NDUFB6, Complex I-B17 in Gallus gallus

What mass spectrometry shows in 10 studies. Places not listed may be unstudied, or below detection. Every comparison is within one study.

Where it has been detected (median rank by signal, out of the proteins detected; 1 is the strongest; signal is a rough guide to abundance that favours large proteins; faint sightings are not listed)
- brain | #690 of 6300 (1 study)
- liver | #500 of 3300 (2 studies, 400 to 610)
- chondrogenic micromass culture | #690 of 5900 (1 study)
- midbrain | #1300 of 5800 (1 study)
- breast muscle | #610 of 1300 (1 study)
- DT40 cells | #1900 of 5100 (2 studies, 1300 to 2600)

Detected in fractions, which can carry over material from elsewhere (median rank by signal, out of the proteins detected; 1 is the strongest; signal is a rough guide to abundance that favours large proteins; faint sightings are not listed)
- pectoralis major muscle, sarcoplasmic reticulum | #360 of 1700 (1 study)

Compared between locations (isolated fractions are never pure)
- migrasomes (trypsin) vs cell body [Gallus gallus embryo cells]: 2× higher (n=2)